**Chlorophyll a-b binding protein, chloroplastic (P06671) in Zea mays**

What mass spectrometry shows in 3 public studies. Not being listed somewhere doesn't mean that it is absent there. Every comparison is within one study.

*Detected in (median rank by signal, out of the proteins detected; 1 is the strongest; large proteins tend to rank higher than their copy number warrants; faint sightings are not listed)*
leaf (Zea mays with Bipolaris maydis) — no. 150 of 680 (1 study)
leaf — no. 260 of 1400 (2 studies, 30 to 480)

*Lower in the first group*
PEG osmotic stress vs control in tolerant line, in leaves of popcorn maize seedlings of the osmotic-tolerant inbred line 1824-2: 7.6× (n=3)
PEG osmotic stress vs control in sensitive line, in leaves of popcorn maize seedlings of the osmotic-sensitive inbred line 1877-3: 9.2× (n=3)